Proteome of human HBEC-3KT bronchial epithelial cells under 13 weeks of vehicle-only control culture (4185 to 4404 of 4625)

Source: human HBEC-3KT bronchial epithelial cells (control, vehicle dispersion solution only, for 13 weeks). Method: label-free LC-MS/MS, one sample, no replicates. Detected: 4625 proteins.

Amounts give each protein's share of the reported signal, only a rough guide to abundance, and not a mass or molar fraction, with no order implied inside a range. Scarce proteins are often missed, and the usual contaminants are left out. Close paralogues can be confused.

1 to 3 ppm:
* AAR2, Protein AAR2 homolog
* AFG2B, ATPase family gene 2 protein homolog B
* AGAP1, Arf-GAP with GTPase, ANK repeat and PH domain-containing protein 1
* AJUBA, LIM domain-containing protein ajuba
* ALG2, Alpha-1,3/1,6-mannosyltransferase ALG2
* ANAPC11, Anaphase-promoting complex subunit 11
* ARHGAP18, Rho GTPase-activating protein 18
* ARHGAP21, Rho GTPase-activating protein 21
* ARHGAP5, Rho GTPase-activating protein 5
* ARHGEF18, Rho guanine nucleotide exchange factor 18
* ARMC8, Armadillo repeat-containing protein 8
* ARRDC1, Arrestin domain-containing protein 1
* ATPAF2, ATP synthase mitochondrial F1 complex assembly factor 2
* B4GALT1, Beta-1,4-galactosyltransferase 1
* BBS7, BBSome complex member BBS7
* BCKDHB, 2-oxoisovalerate dehydrogenase subunit beta, mitochondrial
* BRAP, BRCA1-associated protein
* BRD2, Bromodomain-containing protein 2
* BUD23, 18S rRNA (guanine-N(7))-methyltransferase
* C1orf122, Uncharacterized protein C1orf122
* CCDC180, Coiled-coil domain-containing protein 180
* CCDC71, Coiled-coil domain-containing protein 71
* CCDC9, Coiled-coil domain-containing protein 9
* CCZ1/CCZ1B, Vacuolar fusion protein CCZ1 homolog
* CDCA2, Cell division cycle-associated protein 2
* CDK16, Cyclin-dependent kinase 16
* CDT1, DNA replication factor Cdt1
* CEBPD, CCAAT/enhancer-binding protein delta
* CEP97, Centrosomal protein of 97 kDa
* CHAF1B, Chromatin assembly factor 1 subunit B
* CHD2, Chromodomain-helicase-DNA-binding protein 2
* CHEK1, Serine/threonine-protein kinase Chk1
* CIC, Protein capicua homolog
* CIP2A, Protein CIP2A
* CNTN1, Contactin-1
* COG8, Conserved oligomeric Golgi complex subunit 8
* CRABP2, Cellular retinoic acid-binding protein 2
* CXADR, Coxsackievirus and adenovirus receptor
* DDX31, ATP-dependent DNA helicase DDX31
* DDX60, Probable ATP-dependent RNA helicase DDX60
* DHX8, ATP-dependent RNA helicase DHX8
* DICER1, Endoribonuclease Dicer
* DNAJA4, DnaJ homolog subfamily A member 4
* DNAJC25/GNG10, DnaJ homolog subfamily C member 25
* DNASE2, Deoxyribonuclease-2-alpha
* DPYSL3, Dihydropyrimidinase-related protein 3
* ECSIT, Evolutionarily conserved signaling intermediate in Toll pathway, mitochondrial
* EED, Polycomb protein EED
* EIF2AK4, eIF-2-alpha kinase GCN2
* ERVK3-1, Endogenous retrovirus group K3 member 1
* ETFDH, Electron transfer flavoprotein-ubiquinone oxidoreductase, mitochondrial
* FAM110A, Protein FAM110A
* FAM83F, Protein FAM83F
* FHIP2A, FHF complex subunit HOOK interacting protein 2A
* FHL3, Four and a half LIM domains protein 3
* FNBP4, Formin-binding protein 4
* FOXA2, Hepatocyte nuclear factor 3-beta
* GABARAPL2, Gamma-aminobutyric acid receptor-associated protein-like 2
* GALNT6, Polypeptide N-acetylgalactosaminyltransferase 6
* GCC2, GRIP and coiled-coil domain-containing protein 2
* GEMIN6, Gem-associated protein 6
* GEMIN7, Gem-associated protein 7
* GFER, FAD-linked sulfhydryl oxidase ALR
* GLT8D1, Glycosyltransferase 8 domain-containing protein 1
* GNB4, Guanine nucleotide-binding protein subunit beta-4
* GOLT1B, Vesicle transport protein GOT1B
* GORASP1, Golgi reassembly-stacking protein 1
* GTF2H1, General transcription factor IIH subunit 1
* HACL1, 2-hydroxyacyl-CoA lyase 1
* HDAC6, Protein deacetylase HDAC6
* HDHD2, Haloacid dehalogenase-like hydrolase domain-containing protein 2
* HELZ, Probable helicase with zinc finger domain
* HOOK1, Protein Hook homolog 1
* HPS6, BLOC-2 complex member HPS6
* HRAS, GTPase HRas
* IFI35, Interferon-induced 35 kDa protein
* IL1RAP, Interleukin-1 receptor accessory protein
* IMP4, U3 small nucleolar ribonucleoprotein protein IMP4
* INPP4B, Inositol polyphosphate 4-phosphatase type II
* INPPL1, Phosphatidylinositol 3,4,5-trisphosphate 5-phosphatase 2
* INTS12, Integrator complex subunit 12
* JMJD6, Bifunctional arginine demethylase and lysyl-hydroxylase JMJD6
* JUND, Transcription factor JunD
* KANK1, KN motif and ankyrin repeat domain-containing protein 1
* KEAP1, Kelch-like ECH-associated protein 1
* KIF27, Kinesin-like protein KIF27
* KIFC1, Kinesin-like protein KIFC1
* KLHL11, Kelch-like protein 11
* LATS1, Serine/threonine-protein kinase LATS1
* LENG8, Leukocyte receptor cluster member 8
* LRRC41, Leucine-rich repeat-containing protein 41
* LRRC8C, Volume-regulated anion channel subunit LRRC8C
* MAN1B1, Endoplasmic reticulum mannosyl-oligosaccharide 1,2-alpha-mannosidase
* MAP1S, Microtubule-associated protein 1S
* MBOAT2, Membrane-bound glycerophospholipid O-acyltransferase 2
* MCTP1, Multiple C2 and transmembrane domain-containing protein 1
* MED1, Mediator of RNA polymerase II transcription subunit 1
* METTL26, Methyltransferase-like 26
* MGAT4B, Alpha-1,3-mannosyl-glycoprotein 4-beta-N-acetylglucosaminyltransferase B
* MICALL2, MICAL-like protein 2
* MIER1, Mesoderm induction early response protein 1
* MIOS, GATOR2 complex protein MIOS
* MLH1, DNA mismatch repair protein Mlh1
* MORF4L2, Mortality factor 4-like protein 2
* MPHOSPH6, M-phase phosphoprotein 6
* MPHOSPH8, M-phase phosphoprotein 8
* MRC2, C-type mannose receptor 2
* MYH11, Myosin-11
* MYO7A, Unconventional myosin-VIIa
* NAA20, N-alpha-acetyltransferase 20
* NDRG2, Protein NDRG2
* NPEPL1, Probable aminopeptidase NPEPL1
* NSMCE1, Non-structural maintenance of chromosomes element 1 homolog
* NSRP1, Nuclear speckle splicing regulatory protein 1
* NUBPL, Iron-sulfur cluster transfer protein NUBPL
* NUCKS1, Nuclear ubiquitous casein and cyclin-dependent kinase substrate 1
* NUDT16L1, Tudor-interacting repair regulator protein
* ORC4, Origin recognition complex subunit 4
* ORC5, Origin recognition complex subunit 5
* OSBPL6, Oxysterol-binding protein-related protein 6
* PANX1, Pannexin-1
* PAPSS2, Bifunctional 3'-phosphoadenosine 5'-phosphosulfate synthase 2
* PARD6G/PARD6A/PARD6B, Partitioning defective 6 homolog gamma
* PCYOX1L, Prenylcysteine oxidase 1-like
* PHF2, Lysine-specific demethylase PHF2
* PHKA2, Phosphorylase b kinase regulatory subunit alpha, liver isoform
* PHKB, Phosphorylase b kinase regulatory subunit beta
* PIK3R2, Phosphatidylinositol 3-kinase regulatory subunit beta
* PLSCR3, Phospholipid scramblase 3
* POGLUT1, Protein O-glucosyltransferase 1
* POLR1F, DNA-directed RNA polymerase I subunit RPA43
* PORCN, Protein-serine O-palmitoleoyltransferase porcupine
* PPP1R9B, Neurabin-2
* PPP2R5A, Serine/threonine-protein phosphatase 2A 56 kDa regulatory subunit alpha isoform
* PPP3R1, Calcineurin subunit B type 1
* PPP6R2, Serine/threonine-protein phosphatase 6 regulatory subunit 2
* PRAG1, Inactive tyrosine-protein kinase PRAG1
* PRCP, Lysosomal Pro-X carboxypeptidase
* PRIM1, DNA primase small subunit
* PRKAB2, 5'-AMP-activated protein kinase subunit beta-2
* RAB2B, Ras-related protein Rab-2B
* RAB43, Ras-related protein Rab-43
* RALGAPB, Ral GTPase-activating protein subunit beta
* RBBP5, Retinoblastoma-binding protein 5
* RHBDD2, Rhomboid domain-containing protein 2
* RILPL1, RILP-like protein 1
* RIOX2, Ribosomal oxygenase 2
* RLIG1, RNA ligase 1
* RNF121, E3 ubiquitin ligase RNF121
* RPL29, Large ribosomal subunit protein eL29
* RPP25L, Ribonuclease P protein subunit p25-like protein
* RPP38, Ribonuclease P protein subunit p38
* RPP40, Ribonuclease P protein subunit p40
* RPUSD2, Pseudouridylate synthase RPUSD2
* RTN4IP1, NAD(P)H oxidoreductase RTN4IP1, mitochondrial
* SCAF1, Splicing factor, arginine/serine-rich 19
* SDSL, Serine dehydratase-like
* SEC62, Translocation protein SEC62
* SEMA4B, Semaphorin-4B
* SERPINE2, Glia-derived nexin
* SETD2, Histone-lysine N-methyltransferase SETD2
* SGSH, N-sulphoglucosamine sulphohydrolase
* SLBP, Histone RNA hairpin-binding protein
* SLC20A1, Sodium-dependent phosphate transporter 1
* SLC27A3, Long-chain fatty acid transport protein 3
* SLC33A1, Acetyl-coenzyme A transporter 1
* SLC35E1, Solute carrier family 35 member E1
* SMAP2, Small ArfGAP2
* SMC5, Structural maintenance of chromosomes protein 5
* SPG21, Maspardin
* SRCAP, Helicase SRCAP
* SRR, Serine racemase
* STK17A, Serine/threonine-protein kinase 17A
* STRBP, Spermatid perinuclear RNA-binding protein
* SURF1, Surfeit locus protein 1
* SUZ12, Polycomb protein SUZ12
* TAF4, Transcription initiation factor TFIID subunit 4
* TAOK1, Serine/threonine-protein kinase TAO1
* TARS2, Threonine--tRNA ligase, mitochondrial
* TBC1D2B, TBC1 domain family member 2B
* TCEAL3, Transcription elongation factor A protein-like 3
* TCF25, Ribosome quality control complex subunit TCF25
* TEX2, Testis-expressed protein 2
* TFAP2A/TFAP2E/TFAP2B, Transcription factor AP-2-alpha
* THOC6, THO complex subunit 6
* TMBIM6, Bax inhibitor 1
* TMEM259, Membralin
* TOE1, Target of EGR1 protein 1
* TOR1A, Torsin-1A
* TOR4A, Torsin-4A
* TRAPPC4, Trafficking protein particle complex subunit 4
* TRPT1, tRNA 2'-phosphotransferase 1
* TRRAP, Transformation/transcription domain-associated protein
* TSC22D4, TSC22 domain family protein 4
* TSEN2, tRNA-splicing endonuclease subunit Sen2
* TTC5, Tetratricopeptide repeat protein 5
* UBE2T, Ubiquitin-conjugating enzyme E2 T
* URB1, Nucleolar pre-ribosomal-associated protein 1
* URB2, Unhealthy ribosome biogenesis protein 2 homolog
* USP19, Ubiquitin carboxyl-terminal hydrolase 19
* USP48, Ubiquitin carboxyl-terminal hydrolase 48
* VEZF1, Vascular endothelial zinc finger 1
* VGLL4, Transcription cofactor vestigial-like protein 4
* VPS33A, Vacuolar protein sorting-associated protein 33A
* VTI1A, Vesicle transport through interaction with t-SNAREs homolog 1A
* WDR54, WD repeat-containing protein 54
* WDR70, WD repeat-containing protein 70
* XPNPEP3, Xaa-Pro aminopeptidase 3
* YJU2, Splicing factor YJU2
* ZFAND6, AN1-type zinc finger protein 6
* ZKSCAN1, Zinc finger protein with KRAB and SCAN domains 1
* ZMYM2, Zinc finger MYM-type protein 2
* ZMYM4, Zinc finger MYM-type protein 4
* ZNF148, Zinc finger protein 148
* ZNF281, Zinc finger protein 281
* ZNF385A, Zinc finger protein 385A
* ZNF428, Zinc finger protein 428
* ZNF609, Zinc finger protein 609
* ZNF800, Zinc finger protein 800
* ZWINT, Outer kinetochore KNL1 complex subunit ZWINT